Title: VIRMA Protein virilizer homolog, Homo sapiens (entries 1 to 289 of 579)

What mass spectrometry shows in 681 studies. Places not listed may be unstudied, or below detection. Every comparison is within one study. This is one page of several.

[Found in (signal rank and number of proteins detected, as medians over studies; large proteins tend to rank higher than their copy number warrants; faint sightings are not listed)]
* D283 Med cells  #560 of 9600 (1 study)
* patient-derived tumoroids  #790 of 6600 (1 study)
* NALM-6 cells  #890 of 8100 (1 study)
* iPSC-derived neural cells  #1000 of 8300 (1 study)
* OCI-Ly1 cells  #1000 of 7900 (1 study)
* HEK293 Flp-In cells  #1100 of 8400 (1 study)
* A549 cells (Homo sapiens with Human adenovirus C serotype 5)  #890 of 5600 (1 study)
* pancreatic stroma  #970 of 5300 (1 study)
* MDA-MB-231-LM2 cells  #1000 of 5600 (1 study)
* cervical squamous cell carcinoma cells  #1100 of 6300 (1 study)
* JJN-3 cells  #1300 of 8400 (1 study)
* TIG-3 cells  #1100 of 6700 (1 study)
* K029A cells  #1200 of 6600 (1 study)
* N/TERT-1 keratinocytes  #1300 of 6900 (1 study)
* KYSE-270 cells  #1400 of 8300 (1 study)
* A549 cells (Homo sapiens with Influenza A virus)  #1500 of 8600 (3 studies, 1400 to 4400)
* Ewing sarcoma xenograft tumors (Homo sapiens with Mus musculus)  #1200 of 5600 (1 study)
* embryonic stem cells  #1400 of 7200 (5 studies, 1100 to 4100)
* MAST109 cells  #1500 of 8700 (1 study)
* iPSC-derived neuronal cells  #1400 of 7600 (1 study)
* OV231 cells  #1400 of 7200 (1 study)
* TEX cells  #1400 of 6800 (1 study)
* LM2 cells  #1400 of 7400 (1 study)
* Mast97 cells  #1600 of 8700 (1 study)
* Merkel cell carcinoma xenograft tumor (Homo sapiens with Mus musculus)  #1800 of 11000 (1 study)
* KBM-7 cells  #1500 of 7500 (1 study)
* SK-BR-3 cells  #1300 of 5600 (1 study)
* fibroblasts (Homo sapiens with Human betaherpesvirus 5)  #1400 of 6900 (1 study)
* RC-K8 cells  #1600 of 7800 (1 study)
* SU.86.86 cells  #1600 of 7900 (1 study)
* KCNR cells  #1700 of 8700 (1 study)
* MEL202 R625G-DEG cells  #1700 of 7900 (1 study)
* glioma stem cells  #1700 of 8500 (2 studies, 540 to 2900)
* NCI-H1568 cells  #1600 of 7200 (1 study)
* VM-Cub-1 cells  #920 of 2400 (1 study)
* NCI-H929 cells  #1800 of 8500 (1 study)
* COR-L24 cells  #1800 of 8500 (1 study)
* Flp-In T-REx 293 cells  #1800 of 8300 (1 study)
* TT cells  #1800 of 8100 (1 study)
* Calu-3 cells  #1700 of 7400 (2 studies, 1400 to 2100)
* giant cell tumor of bone cells  #1700 of 7000 (1 study)
* 1BR3-hTERT cells  #1700 of 7400 (1 study)
* CD4+ T cells  #1800 of 7700 (3 studies, 1400 to 2900)
* HBLAK cells  #1000 of 2400 (1 study)
* OVCAR-8 cells  #1700 of 6300 (2 studies, 240 to 3100)
* lentoid bodies  #2000 of 8700 (1 study)
* cultured cancer cells  #2000 of 8300 (1 study)
* HCCLM3 cells  #1700 of 5800 (1 study)
* peripheral blood AML blasts  #1600 of 5500 (1 study)
* T-ALL cells  #1500 of 4800 (2 studies, 1200 to 1900)
* A549 cells (Homo sapiens with Influenza B virus)  #1600 of 5300 (1 study)
* peripheral blood leukemia cells  #1700 of 5600 (3 studies, 1600 to 1800)
* exocrine pancreas parenchyma  #1700 of 5900 (1 study)
* Huh7 cells (Homo sapiens with Severe acute respiratory syndrome coronavirus 2)  #2000 of 7600 (1 study)
* 1321N1 cells  #2300 of 11000 (1 study)
* EBC-1 cells  #1900 of 7100 (1 study)
* SNU-C5 cells (Homo sapiens with Escherichia coli)  #2200 of 9100 (1 study)
* BT-20 cells  #2000 of 8100 (1 study)
* bone marrow mesenchymal stem cells  #1900 of 7100 (1 study)
* iPS cells  #1400 of 3800 (4 studies, 1300 to 4400)
* SK-N-BE(2) cells  #1700 of 5600 (1 study)
* stem cell-derived cerebral organoids  #1800 of 5600 (1 study)
* KM12 cells  #1900 of 6700 (1 study)
* osteosarcoma cells  #2000 of 7100 (1 study)
* AML cells  #1800 of 5800 (4 studies, 1200 to 2700)
* MOLT-4 cells  #1800 of 5600 (2 studies)
* A673 cells  #1800 of 5900 (2 studies, 1400 to 2200)
* SK-N-BE(2) cells (Homo sapiens with Human alphaherpesvirus 3)  #1800 of 5600 (1 study)
* iPSC-derived endothelial cells  #2000 of 6700 (1 study)
* PeTa cells  #1500 of 3700 (1 study)
* SNU-C5 cells  #2200 of 8000 (1 study)
* ARPE-19 cells  #2200 of 8300 (1 study)
* iPSC-derived midbrain progenitor cells  #2000 of 6700 (1 study)
* SF188 cells  #1300 of 2800 (1 study)
* iPSC-derived cardiac cells  #2100 of 6800 (1 study)
* PEO1 cells  #2000 of 6300 (1 study)
* A549-hACE2 cells (Homo sapiens with Severe acute respiratory syndrome coronavirus 2)  #2100 of 6700 (1 study)
* osteoblasts  #2100 of 7100 (1 study)
* 2-cell embryo  #2000 of 6100 (1 study)
* induced pluripotent stem cells  #2200 of 7500 (16 studies, middle half 1600 to 3000)
* 293T cells  #2200 of 7600 (1 study)
* 293T cells (Homo sapiens with Severe acute respiratory syndrome coronavirus 2)  #2200 of 7600 (1 study)
* A549-hACE2 cells  #2100 of 6700 (1 study)
* HEL92.1.7 cells  #2000 of 5800 (1 study)
* kidney tubular epithelial cells  #2500 of 9200 (1 study)
* HT-1080 cells  #2300 of 8200 (3 studies, 1600 to 2500)
* LS180 cells  #2700 of 11000 (1 study)
* CD34+ hematopoietic stem/progenitor cells  #2200 of 7000 (1 study)
* prostate tumor orthograft (Homo sapiens with Mus musculus)  #1400 of 3100 (1 study)
* SEM cells  #2400 of 8100 (1 study)
* Calu-3 cells (Homo sapiens with Severe acute respiratory syndrome coronavirus 2)  #2300 of 7400 (3 studies, 1400 to 2600)
* prostate cancer cells  #2400 of 8400 (2 studies, 870 to 3900)
* renal proximal tubular epithelial cells  #2300 of 7500 (1 study)
* iPSC-derived cardiomyocytes  #2100 of 6500 (3 studies, 740 to 2400)
* K562 cells  #2200 of 6900 (17 studies, middle half 1300 to 2600)
* MOLM-13 cells  #2000 of 5800 (3 studies, 1400 to 3200)
* breast  #2000 of 5900 (1 study)
* BT-549 cells  #2200 of 7000 (3 studies, 1200 to 2200)
* renal proximal tubular epithelial cells (Homo sapiens with BK polyomavirus)  #2300 of 7500 (1 study)
* embryoid bodies  #2300 of 7200 (1 study)
* peripheral blood mononuclear cells  #2100 of 5900 (3 studies, 1200 to 2700)
* Burkitt lymphoma tumor  #1900 of 4900 (1 study)
* germinal vesicle oocytes  #2100 of 6000 (1 study)
* astrocytes  #2000 of 5600 (1 study)
* RS4;11 cells  #2100 of 5800 (1 study)
* Caco-2 cells (Homo sapiens with Severe acute respiratory syndrome coronavirus 2)  #2300 of 7400 (1 study)
* LP-1 cells  #2500 of 8100 (1 study)
* WaGa cells (Homo sapiens with Merkel cell polyomavirus)  #1800 of 4200 (1 study)
* EOL-1 cells  #2100 of 5900 (1 study)
* colorectal tumor  #2800 of 10000 (1 study)
* fibroblasts (Homo sapiens with Murine respirovirus)  #2400 of 7300 (1 study)
* Huh7 cells (Homo sapiens with MERS coronavirus)  #2300 of 6900 (1 study)
* UT-7 cells  #2100 of 5900 (1 study)
* GP2d cells  #2200 of 6200 (1 study)
* KG-1 cells  #2200 of 6000 (1 study)
* HFFF-TERT fibroblasts (Homo sapiens with Human betaherpesvirus 5)  #2300 of 7000 (2 studies, 1800 to 2800)
* HEK293T cells  #2100 of 5800 (32 studies, middle half 1700 to 3200)
* colon organoids  #2400 of 7500 (1 study)
* HFFF2 cells (Homo sapiens with Human betaherpesvirus 5)  #2300 of 6800 (1 study)
* HMC3 cells  #2500 of 8100 (2 studies, 1900 to 3200)
* fibroblasts  #2400 of 7000 (4 studies, 2300 to 3300)
* OE33 cells  #2100 of 5500 (1 study)
* urothelial cells (Homo sapiens with BK polyomavirus)  #2500 of 7500 (1 study)
* SK-MEL-28 cells  #3000 of 11000 (1 study)
* naive T cells  #2100 of 5400 (1 study)
* urothelial cells  #2500 of 7500 (1 study)
* dermal fibroblasts  #2500 of 7500 (2 studies, 2300 to 2600)
* BT40 cells  #2000 of 4600 (1 study)
* ME-1 cells  #2200 of 5800 (1 study)
* Huh7 cells  #2500 of 7500 (8 studies, middle half 2200 to 3400)
* peripheral blood leukocytes  #1900 of 4100 (1 study)
* Hep3B2.1-7 cells  #2400 of 6600 (1 study)
* SET-2 cells  #2200 of 5900 (1 study)
* ovarian clear cell carcinoma cells  #2300 of 6100 (1 study)
* Huh7 cells (Homo sapiens with SARS coronavirus)  #2400 of 6500 (1 study)
* astrocytes (Homo sapiens with Human immunodeficiency virus 1 with Severe acute respiratory syndrome coronavirus 2)  #2200 of 5600 (1 study)
* OV81.2 cells  #2500 of 7200 (1 study)
* MM6 cells  #2300 of 5900 (1 study)
* MKL-1 cells (Homo sapiens with Merkel cell polyomavirus)  #1800 of 3900 (1 study)
* Kasumi-1 cells  #2000 of 4500 (3 studies, 1700 to 2700)
* memory T cells  #2200 of 5500 (1 study)
* U2OS cells  #2400 of 6400 (15 studies, middle half 2000 to 2900)
* acute myeloid leukemia cells  #1900 of 4300 (1 study)
* A2780 cells  #2600 of 7600 (2 studies)
* SKM-1 cells  #2300 of 6000 (1 study)
* OCI-AML5 cells  #2300 of 5900 (1 study)
* T2 cells  #2000 of 4700 (1 study)
* umbilical vein endothelial cells  #2300 of 5900 (2 studies, 2100 to 2500)
* CD8+ T cells  #1500 of 2600 (1 study)
* HL-60 cells  #2300 of 5700 (3 studies, 2100 to 3600)
* NB4 cells  #2100 of 4900 (2 studies)
* astrocytes (Homo sapiens with Severe acute respiratory syndrome coronavirus 2)  #2200 of 5600 (1 study)
* UM-UC-3 cells  #2200 of 5200 (1 study)
* PLB-985 cells  #2300 of 5900 (1 study)
* OCI-AML2 cells  #2300 of 6100 (1 study)
* KM12L4a cells  #2300 of 5600 (1 study)
* HCT116 cells  #2300 of 6000 (25 studies, middle half 2100 to 2700)
* tumor pericytes  #2300 of 5600 (1 study)
* fibroblasts (Homo sapiens with human cytomegalovirus)  #2500 of 6600 (1 study)
* EA.hy926 cells  #2700 of 7900 (2 studies, 2500 to 2900)
* Jurkat cells  #2500 of 6500 (14 studies, middle half 1900 to 3200)
* U1 cells (Homo sapiens with Human immunodeficiency virus 1)  #2500 of 6400 (1 study)
* KG-1a cells  #2400 of 6000 (1 study)
* SUM159PT cells  #2400 of 6000 (4 studies, 960 to 2800)
* CD34+ bone marrow cells  #2000 of 4100 (1 study)
* colorectal cancer organoids  #2500 of 6300 (2 studies, 2300 to 2700)
* OCI-AML3 cells  #2400 of 6000 (1 study)
* Mono-Mac-6 cells  #2400 of 6000 (1 study)
* induced neurons  #2700 of 7600 (3 studies, 1200 to 3900)
* U251 cells  #2600 of 6600 (2 studies, 2200 to 2900)
* SCaBER cells  #2300 of 5400 (1 study)
* PL-21 cells  #2400 of 5700 (1 study)
* THP-1 cells  #2400 of 5900 (12 studies, middle half 1800 to 2900)
* transplanted colon organoids  #2600 of 6700 (1 study)
* A375 cells  #2500 of 6000 (12 studies, middle half 2100 to 3300)
* midbrain organoids  #2500 of 6300 (1 study)
* PNT1A cells  #2300 of 5300 (1 study)
* A-498 cells  #2700 of 7400 (1 study)
* Flp-In 293 cells  #2800 of 7700 (1 study)
* tumor  #2500 of 6200 (1 study)
* U937 cells  #2500 of 6100 (4 studies, 1300 to 2600)
* PSN1 cells  #3000 of 8900 (1 study)
* lung microvascular endothelial cells  #2200 of 4600 (1 study)
* medulloblastoma  #2800 of 7700 (2 studies, 2300 to 3300)
* LNCaP AI cells  #2600 of 6700 (1 study)
* ES-2 cells  #2200 of 4800 (1 study)
* SIG-M5 cells  #2500 of 5800 (1 study)
* 22Rv1 cells  #2500 of 6000 (5 studies, 1200 to 3800)
* low-grade serous ovarian cancer cells  #1900 of 3400 (1 study)
* HUVEC-CS cells  #2500 of 5900 (1 study)
* iPSC-derived cardioids  #2200 of 4600 (1 study)
* HEK293 cells  #2700 of 7100 (31 studies, middle half 2200 to 3100)
* ML-2 cells  #2500 of 5800 (1 study)
* organotypic epidermis  #2700 of 6700 (1 study)
* DLD-1 cells  #2700 of 6600 (5 studies, 1700 to 3900)
* HMy2.C1R cells  #2900 of 7700 (1 study)
* PC-3 cells  #2800 of 7500 (5 studies, 1900 to 3800)
* THP-1 macrophages (Homo sapiens with Vaccinia virus)  #2800 of 7200 (1 study)
* OVCAR-3 cells  #3100 of 8700 (2 studies, 1800 to 4400)
* MCF7 and T47D cells  #2800 of 7400 (1 study)
* A431 cells  #3000 of 8000 (2 studies, 2200 to 3700)
* HAP1 cells  #2800 of 7100 (11 studies, middle half 1500 to 3100)
* MIA PaCa-2 cells  #2600 of 6100 (7 studies, 1600 to 3700)
* SD-1 cells  #2500 of 5700 (1 study)
* Ewing sarcoma cells  #2800 of 7300 (1 study)
* OPM-2 cells  #3000 of 8100 (1 study)
* MCF-7 cells  #2700 of 6700 (16 studies, middle half 1500 to 3400)
* glioblastoma stem cells  #1700 of 2500 (1 study)
* 143B cells  #2300 of 4500 (1 study)
* SNU-423 cells  #2700 of 6600 (1 study)
* HSMM-C3 cells  #2200 of 4100 (1 study)
* SeAx cells  #2000 of 3500 (1 study)
* RH36 cells  #2200 of 4300 (1 study)
* iPSC-derived retinal pigment epithelium  #3000 of 7600 (1 study)
* MDA-MB-468 cells  #2500 of 5600 (5 studies, 1200 to 2600)
* A549-ACE2 cells  #2600 of 5700 (3 studies, 1400 to 3500)
* cancer cell lines  #2800 of 6900 (2 studies, 2000 to 3700)
* gastric cancer cell lines  #3000 of 7500 (1 study)
* SK-MEL-239 cells  #2300 of 4700 (1 study)
* intestinal epithelial cell monolayers  #2600 of 5500 (1 study)
* Hs 578T cells  #2600 of 5600 (2 studies, 2400 to 2800)
* SW1710 cells  #1700 of 2500 (1 study)
* cortical plate  #1800 of 2600 (1 study)
* blastocyst  #2600 of 5800 (1 study)
* lymphoma cell lines  #3300 of 9100 (1 study)
* bone marrow stromal stem cells  #2100 of 3700 (1 study)
* pancreatic islets  #2400 of 4700 (1 study)
* 451Lu cells  #2200 of 4000 (1 study)
* lung  #3500 of 9800 (2 studies, 3400 to 3600)
* HFF-1 cells (Homo sapiens with Human betaherpesvirus 5)  #2500 of 5100 (1 study)
* A549-ACE2 cells (Homo sapiens with Severe acute respiratory syndrome coronavirus 2)  #2700 of 5700 (3 studies, 1500 to 3500)
* pluripotent stem cells  #2700 of 5600 (1 study)
* Panc 10.05 cells  #2600 of 5500 (1 study)
* VCaP cells  #2800 of 6300 (2 studies, 1900 to 3700)
* pericytes  #2900 of 6500 (1 study)
* CuFi-5 cells  #2200 of 3700 (1 study)
* MRC-5 cells  #2100 of 3500 (1 study)
* iPSC-derived neurons  #3100 of 7500 (4 studies, 1500 to 4200)
* SH-SY5Y cells  #3100 of 7500 (12 studies, middle half 1900 to 3800)
* neural progenitor cells  #3100 of 7300 (3 studies, 2700 to 3700)
* Ramos cells  #2700 of 5500 (4 studies, 1500 to 4700)
* MDA-MB-231 cells  #2800 of 5900 (18 studies, middle half 2000 to 3100)
* MM.1S cells  #2900 of 6400 (4 studies, 2200 to 3600)
* GAMG cells  #3000 of 7000 (2 studies, 2900 to 3100)
* SW480 cells  #3100 of 7400 (6 studies, 2200 to 4000)
* SW620 cells  #3000 of 6800 (3 studies, 2500 to 3900)
* MCF7-TR cells  #2000 of 3100 (1 study)
* ERα-CALUX cells  #2500 of 4700 (1 study)
* HFFF-TERT fibroblasts (Homo sapiens with human cytomegalovirus)  #2700 of 5800 (1 study)
* soleus muscle  #2800 of 5800 (1 study)
* SW480 and SW620 cells  #2200 of 3700 (1 study)
* OECM-1 cells  #3000 of 6700 (1 study)
* HCT-15 cells  #2800 of 5900 (2 studies, 2300 to 3300)
* cultured breast cell line  #3000 of 6900 (1 study)
* T24 cells  #3200 of 7700 (2 studies, 2100 to 4300)
* LS1034 cells  #3200 of 7900 (1 study)
* AML blasts  #2800 of 5800 (2 studies, 1600 to 3900)
* pericytes (Homo sapiens with Human immunodeficiency virus 1 with Severe acute respiratory syndrome coronavirus 2)  #2900 of 6500 (1 study)
* iPSC-derived astrocytes  #3000 of 6800 (4 studies, 2200 to 4900)
* RKO cells  #2800 of 5900 (7 studies, 1200 to 4000)
* HLE-B3 cells  #2500 of 4600 (1 study)
* SaOS-2 cells  #2700 of 5400 (2 studies, 2400 to 2900)
* A431/CCKBR cells  #2200 of 3500 (1 study)
* HFFF-TERT fibroblasts (Homo sapiens with Vaccinia virus)  #3100 of 6900 (2 studies, 2600 to 3600)
* medulloblastoma tumor  #3300 of 8300 (1 study)
* thymus  #2000 of 3100 (1 study)
* Huh1 cells  #2800 of 5900 (2 studies, 830 to 4800)
* skin tumor  #3000 of 6500 (1 study)
* tonsil  #2600 of 5000 (1 study)
* dermal microvascular endothelial cells  #3000 of 6700 (2 studies, 2500 to 3500)
* iPSC-derived macrophages  #3500 of 9100 (1 study)
* HFFF2 cells  #3000 of 6700 (1 study)
* BT-474 cells  #2800 of 5800 (4 studies, 960 to 4000)
* pancreatic cancer cells  #2900 of 6300 (3 studies, 2600 to 3400)
* enteroids  #3000 of 6300 (1 study)
* HT-29 cells  #3400 of 8300 (4 studies, 2500 to 4500)
* cancer-associated fibroblasts  #3000 of 6700 (2 studies, 2400 to 3700)
* Caco-2 cells  #3000 of 6300 (2 studies, 2400 to 3500)
* HFFF-TERT fibroblasts  #3100 of 6900 (2 studies, 2600 to 3600)
* Expi293F cells  #2200 of 3400 (1 study)
* nasal mucosa  #2400 of 4000 (1 study)
* NCI-H660 cells  #3600 of 9500 (1 study)
* CD8+ CAR-T cells  #3000 of 6400 (1 study)
* pancreatic duct-like organoids  #2400 of 4200 (1 study)
* OVSAHO cells  #2600 of 5000 (1 study)
* pericytes (Homo sapiens with Severe acute respiratory syndrome coronavirus 2)  #3000 of 6500 (1 study)
* pancreatic stellate cells  #2400 of 4200 (1 study)
* iPSC-derived microglia  #3100 of 6700 (2 studies, 2900 to 3300)
* HEK293T cells (Homo sapiens with Severe acute respiratory syndrome coronavirus 2)  #2800 of 5200 (1 study)